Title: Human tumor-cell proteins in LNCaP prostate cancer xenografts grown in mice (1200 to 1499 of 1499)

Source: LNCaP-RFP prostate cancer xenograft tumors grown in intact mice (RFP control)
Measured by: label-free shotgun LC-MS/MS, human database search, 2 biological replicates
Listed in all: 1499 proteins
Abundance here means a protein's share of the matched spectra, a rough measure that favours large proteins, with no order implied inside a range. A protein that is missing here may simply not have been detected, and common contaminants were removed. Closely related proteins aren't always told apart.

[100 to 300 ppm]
gene	description
ACOT1	Acyl-coenzyme A thioesterase 1
ACSL1	Long-chain-fatty-acid--CoA ligase 1
ACTL6A	Actin-like protein 6A
ADAM9	Disintegrin and metalloproteinase domain-containing protein 9
ADAMTS1	A disintegrin and metalloproteinase with thrombospondin motifs 1
AKAP8	A-kinase anchor protein 8
ALDH3A2	Aldehyde dehydrogenase family 3 member A2
ARFGAP3	ADP-ribosylation factor GTPase-activating protein 3
ARPC1B	Actin-related protein 2/3 complex subunit 1B
ATP5F1D	ATP synthase F(1) complex subunit delta, mitochondrial
BCAP29	B-cell receptor-associated protein 29
BIRC6	Dual E2 ubiquitin-conjugating enzyme/E3 ubiquitin-protein ligase BIRC6
BRI3BP	BRI3-binding protein
C1QTNF3	Complement C1q tumor necrosis factor-related protein 3
CDKN2AIP	CDKN2A-interacting protein
CHCHD2P9	Putative coiled-coil-helix-coiled-coil-helix domain-containing protein CHCHD2P9, mitochondrial
CLPX	ATP-dependent clpX-like chaperone, mitochondrial
COG4	Conserved oligomeric Golgi complex subunit 4
CORO1C	Coronin-1C
CRAT	Carnitine O-acetyltransferase
CTBP1	C-terminal-binding protein 1
CTSZ	Cathepsin Z
CYP51A1	Lanosterol 14-alpha demethylase
DCXR	L-xylulose reductase
DDB1	DNA damage-binding protein 1
DDX42	ATP-dependent RNA helicase DDX42
DHCR24	Delta(24)-sterol reductase
DIDO1	Death-inducer obliterator 1
DNPH1	5-hydroxymethyl-dUMP N-hydrolase
DYNLL1	Dynein light chain 1, cytoplasmic
ENAH	Protein enabled homolog
EPHB1	Ephrin type-B receptor 1
EXOC3L4	
GAMT	Guanidinoacetate N-methyltransferase
GMPPB	Mannose-1-phosphate guanylyltransferase catalytic subunit beta
HID1	Protein HID1
HMGCS2	Hydroxymethylglutaryl-CoA synthase, mitochondrial
IRF6	Interferon regulatory factor 6
LAMP2	Lysosome-associated membrane glycoprotein 2
LRBA	Lipopolysaccharide-responsive and beige-like anchor protein
LRRC47	Leucine-rich repeat-containing protein 47
LRRFIP2	Leucine-rich repeat flightless-interacting protein 2
MAGED2	Melanoma-associated antigen D2
MAT2A	S-adenosylmethionine synthase isoform type-2
MCM7	DNA replication licensing factor MCM7
NAA15	N-alpha-acetyltransferase 15, NatA auxiliary subunit
NDUFA12	NADH dehydrogenase [ubiquinone] 1 alpha subcomplex subunit 12
NDUFA7	NADH dehydrogenase [ubiquinone] 1 alpha subcomplex subunit 7
NDUFB4	NADH dehydrogenase [ubiquinone] 1 beta subcomplex subunit 4
NDUFS6	NADH dehydrogenase [ubiquinone] iron-sulfur protein 6, mitochondrial
NDUFS8	NADH dehydrogenase [ubiquinone] iron-sulfur protein 8, mitochondrial
NT5DC1	5'-nucleotidase domain-containing protein 1
NUDCD2	NudC domain-containing protein 2
OXSM	3-oxoacyl-[acyl-carrier-protein] synthase, mitochondrial
PAXX	Protein PAXX
PKP3	Plakophilin-3
PLIN3	Perilipin-3
PMPCB	Mitochondrial-processing peptidase subunit beta
PPME1	Protein phosphatase methylesterase 1
PPP2CB	Serine/threonine-protein phosphatase 2A catalytic subunit beta isoform
PRPS2	Ribose-phosphate pyrophosphokinase 2
PRPSAP2	Phosphoribosyl pyrophosphate synthase-associated protein 2
PXN	Paxillin
PYM1	Partner of Y14 and mago
RAB3A	Ras-related protein Rab-3A
REEP5	Receptor expression-enhancing protein 5
RPL29	Large ribosomal subunit protein eL29
SART1	U4/U6.U5 tri-snRNP-associated protein 1
SEC23IP	SEC23-interacting protein
SLIT2	
SNRPF	Small nuclear ribonucleoprotein F
SNX3	Sorting nexin-3
SNX5	Sorting nexin-5
STIM1	Stromal interaction molecule 1
TBL2	Transducin beta-like protein 2
TCEA1	Transcription elongation factor A protein 1
TDRD9	
TIMM8B	Mitochondrial import inner membrane translocase subunit Tim8 B
TLE3	Transducin-like enhancer protein 3
TM9SF2	Transmembrane 9 superfamily member 2
TMOD3	Tropomodulin-3
TNKS1BP1	182 kDa tankyrase-1-binding protein
TST	Thiosulfate sulfurtransferase
UBE3A	Ubiquitin-protein ligase E3A
VTA1	Vacuolar protein sorting-associated protein VTA1 homolog
YTHDF1	YTH domain-containing family protein 1
ZNF207	BUB3-interacting and GLEBS motif-containing protein ZNF207

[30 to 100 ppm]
gene	name
ACAD9	Complex I assembly factor ACAD9, mitochondrial
ACAT2	Acetyl-CoA acetyltransferase, cytosolic
ACOX1	Peroxisomal acyl-coenzyme A oxidase 1
ADAR	Double-stranded RNA-specific adenosine deaminase
ADPRS	ADP-ribosylhydrolase ARH3
AHCYL2	Adenosylhomocysteinase 3
ALDH4A1	Delta-1-pyrroline-5-carboxylate dehydrogenase, mitochondrial
AP1G1	AP-1 complex subunit gamma-1
AP1M2	AP-1 complex subunit mu-2
AP2A1	AP-2 complex subunit alpha-1
AP2A2	AP-2 complex subunit alpha-2
ARFGAP1	ADP-ribosylation factor GTPase-activating protein 1
ARL1	ADP-ribosylation factor-like protein 1
ARL8A	ADP-ribosylation factor-like protein 8A
ATP2B3	Plasma membrane calcium-transporting ATPase 3
ATP2B4	Plasma membrane calcium-transporting ATPase 4
ATP2C1	Calcium-transporting ATPase type 2C member 1
ATP5ME	ATP synthase F(0) complex subunit e, mitochondrial
ATP6V1C1	V-type proton ATPase subunit C 1
ATP6V1E1	V-type proton ATPase subunit E 1
ATXN2L	Ataxin-2-like protein
BPNT2	Golgi-resident adenosine 3',5'-bisphosphate 3'-phosphatase
BYSL	Bystin
C12orf57	Protein C10
C8orf82	UPF0598 protein C8orf82
CBR4	3-oxoacyl-[acyl-carrier-protein] reductase
CBX1	Chromobox protein homolog 1
CCAR1	Cell division cycle and apoptosis regulator protein 1
CCDC66	Coiled-coil domain-containing protein 66
CDC5L	Cell division cycle 5-like protein
CDK1	Cyclin-dependent kinase 1
CEP152	Centrosomal protein of 152 kDa
CHCHD2	Coiled-coil-helix-coiled-coil-helix domain-containing protein 2
CHD4	Chromodomain-helicase-DNA-binding protein 4
CHP1	Calcineurin B homologous protein 1
CHTOP	Chromatin target of PRMT1 protein
CKAP5	Cytoskeleton-associated protein 5
CLASP2	CLIP-associating protein 2
CLCC1	Chloride channel CLIC-like protein 1
CNN2	Calponin-2
COPG2	Coatomer subunit gamma-2
CORO1B	Coronin-1B
CPD	Carboxypeptidase D
CPSF6	Cleavage and polyadenylation specificity factor subunit 6
CPSF7	Cleavage and polyadenylation specificity factor subunit 7
CRIP2	Cysteine-rich protein 2
CTNNA3	
CYB5R1	NADH-cytochrome b5 reductase 1
DBN1	Drebrin
DDX19A	ATP-dependent RNA helicase DDX19A
DES	Desmin
DHX29	ATP-dependent RNA helicase DHX29
DIABLO	Diablo IAP-binding mitochondrial protein
DNAJB1	DnaJ homolog subfamily B member 1
DPM1	Dolichol-phosphate mannosyltransferase subunit 1
EGLN1	Egl nine homolog 1
EIF2A	Eukaryotic translation initiation factor 2A
EIF3K	Eukaryotic translation initiation factor 3 subunit K
EIF4E	Eukaryotic translation initiation factor 4E
ENO3	Beta-enolase
ENSA	Alpha-endosulfine
EP300	Histone acetyltransferase p300
ERLEC1	Endoplasmic reticulum lectin 1
ERO1A	ERO1-like protein alpha
EXOSC2	Exosome complex component RRP4
FAH	Fumarylacetoacetase
FDFT1	Squalene synthase
FLII	Protein flightless-1 homolog
FXR2	RNA-binding protein FXR2
FYCO1	FYVE and coiled-coil domain-containing protein 1
GAR1	H/ACA ribonucleoprotein complex subunit 1
GNAS	Guanine nucleotide-binding protein G(s) subunit alpha isoforms XLas
GRN	Progranulin
GSPT2	Eukaryotic peptide chain release factor GTP-binding subunit ERF3B
H1-2	Histone H1.2
HAT1	Histone acetyltransferase type B catalytic subunit
HCFC1	Host cell factor 1
HDAC1	Histone deacetylase 1
HECTD1	E3 ubiquitin-protein ligase HECTD1
HNRNPH3	Heterogeneous nuclear ribonucleoprotein H3
HSDL2	Hydroxysteroid dehydrogenase-like protein 2
HSPA1L	Heat shock 70 kDa protein 1-like
HYPK	Huntingtin-interacting protein K
IDH3G	Isocitrate dehydrogenase [NAD] subunit gamma, mitochondrial
IFT25	Intraflagellar transport protein 25 homolog
ITGB1	Integrin beta-1
KIF13A	Kinesin-like protein KIF13A
KPNA4	Importin subunit alpha-3
LAMA2	Laminin subunit alpha-2
LARP1	La-related protein 1
LARP4	La-related protein 4
LARP4B	La-related protein 4B
LRP1	Prolow-density lipoprotein receptor-related protein 1
MAGEA6	Melanoma-associated antigen 6
MAPK1	Mitogen-activated protein kinase 1
MAPK3	Mitogen-activated protein kinase 3
MCM5	DNA replication licensing factor MCM5
MECP2	Methyl-CpG-binding protein 2
METAP2	Methionine aminopeptidase 2
MMAB	Corrinoid adenosyltransferase MMAB
MRPL22	Large ribosomal subunit protein uL22m
MRPS22	Small ribosomal subunit protein mS22
MRPS9	Small ribosomal subunit protein uS9m
MSI2	RNA-binding protein Musashi homolog 2
MTARC1	Mitochondrial amidoxime-reducing component 1
MTDH	Protein LYRIC
MTHFD1L	Monofunctional C1-tetrahydrofolate synthase, mitochondrial
MYO1C	Unconventional myosin-Ic
NACC1	Nucleus accumbens-associated protein 1
NAGA	Alpha-N-acetylgalactosaminidase
NDUFA4	Cytochrome c oxidase subunit NDUFA4
NDUFV2	NADH dehydrogenase [ubiquinone] flavoprotein 2, mitochondrial
NFIX	Nuclear factor 1 X-type
NHP2	H/ACA ribonucleoprotein complex subunit 2
NT5C2	Cytosolic purine 5'-nucleotidase
NUCB1	Nucleobindin-1
NUCB2	Nucleobindin-2
NUDT2	Bis(5'-nucleosyl)-tetraphosphatase [asymmetrical]
NUP214	Nuclear pore complex protein Nup214
NUP54	Nucleoporin p54
NUP88	Nuclear pore complex protein Nup88
NUP98	Nuclear pore complex protein Nup98-Nup96
OCIAD1	OCIA domain-containing protein 1
OSBPL8	Oxysterol-binding protein-related protein 8
PAFAH1B3	Platelet-activating factor acetylhydrolase IB subunit alpha1
PCYT1A	Choline-phosphate cytidylyltransferase A
PDHX	Pyruvate dehydrogenase protein X component, mitochondrial
PEX19	Peroxisomal biogenesis factor 19
PFDN6	Prefoldin subunit 6
PGP	Glycerol-3-phosphate phosphatase
PLGRKT	Plasminogen receptor (KT)
PLXNB2	Plexin-B2
PPIL1	Peptidyl-prolyl cis-trans isomerase-like 1
PPP1R14B	Protein phosphatase 1 regulatory subunit 14B
PPP6R3	Serine/threonine-protein phosphatase 6 regulatory subunit 3
PSMD5	26S proteasome non-ATPase regulatory subunit 5
PSMD8	26S proteasome non-ATPase regulatory subunit 8
PSME1	Proteasome activator complex subunit 1
PTGR2	Prostaglandin reductase 2
RAB11A	Ras-related protein Rab-11A
RAD23A	UV excision repair protein RAD23 homolog A
RANBP3	Ran-binding protein 3
RBM15	RNA-binding protein 15
RBM4	RNA-binding protein 4
RECQL	ATP-dependent DNA helicase Q1
RGPD1	RANBP2-like and GRIP domain-containing protein 1
RMDN3	Regulator of microtubule dynamics protein 3
RNASET2	Ribonuclease T2
RPL13A	Large ribosomal subunit protein uL13
RPL36AL	Ribosomal protein eL42-like
RPS29	Small ribosomal subunit protein uS14
RRP1	Ribosomal RNA processing protein 1 homolog A
RSL1D1	Ribosomal L1 domain-containing protein 1
SAE1	SUMO-activating enzyme subunit 1
SAR1B	Small COPII coat GTPase SAR1B
SART3	Spliceosome associated factor 3, U4/U6 recycling protein
SBNO1	
SCCPDH	Saccharopine dehydrogenase-like oxidoreductase
SCFD1	Sec1 family domain-containing protein 1
SCOC	Short coiled-coil protein
SDHB	Succinate dehydrogenase [ubiquinone] iron-sulfur subunit, mitochondrial
SEC16A	Protein transport protein Sec16A
SEC63	Translocation protein SEC63 homolog
SERPINH1	Serpin H1
SETD3	Actin-histidine N-methyltransferase
SF3A3	Splicing factor 3A subunit 3
SFXN3	Sideroflexin-3
SH3GL1	Endophilin-A2
SHMT1	Serine hydroxymethyltransferase, cytosolic
SHTN1	Shootin-1
SKP1	S-phase kinase-associated protein 1
SLC12A2	Solute carrier family 12 member 2
SLC25A13	Electrogenic aspartate/glutamate antiporter SLC25A13, mitochondrial
SLC4A1AP	Kanadaptin
SLK	STE20-like serine/threonine-protein kinase
SMARCE1	SWI/SNF-related matrix-associated actin-dependent regulator of chromatin subfamily E member 1
SNCA	Alpha-synuclein
SNRNP40	U5 small nuclear ribonucleoprotein 40 kDa protein
SNRPB2	U2 small nuclear ribonucleoprotein B''
SNRPC	U1 small nuclear ribonucleoprotein C
SOAT1	Sterol O-acyltransferase 1
SPRYD4	SPRY domain-containing protein 4
SPTLC1	Serine palmitoyltransferase 1
SRP54	Signal recognition particle subunit SRP54
STAU1	Double-stranded RNA-binding protein Staufen homolog 1
STEAP1	STEAP1 protein
STK26	Serine/threonine-protein kinase 26
TFRC	Transferrin receptor protein 1
THOC2	THO complex subunit 2
TIMM23B	Mitochondrial import inner membrane translocase subunit Tim23B
TIPRL	TIP41-like protein
TM9SF4	Transmembrane 9 superfamily member 4
TMED4	Transmembrane emp24 domain-containing protein 4
TMED5	Transmembrane emp24 domain-containing protein 5
TMEM87A	Transmembrane protein 87A
TNFAIP8	Tumor necrosis factor alpha-induced protein 8
TNPO3	
TOMM20	Mitochondrial import receptor subunit TOM20 homolog
TWF1	Twinfilin-1
TXLNA	Alpha-taxilin
UBE2I	SUMO-conjugating enzyme UBC9
UBE2M	NEDD8-conjugating enzyme Ubc12
UFL1	E3 UFM1-protein ligase 1
UQCRQ	Cytochrome b-c1 complex subunit 8
USP7	Ubiquitin carboxyl-terminal hydrolase 7
VAPB	Vesicle-associated membrane protein-associated protein B/C
VPS39	
WDR36	WD repeat-containing protein 36
WNK1	Serine/threonine-protein kinase WNK1
XPO7	Exportin-7
YARS1	Tyrosine--tRNA ligase, cytoplasmic
YES1	Tyrosine-protein kinase Yes
ZYX	Zyxin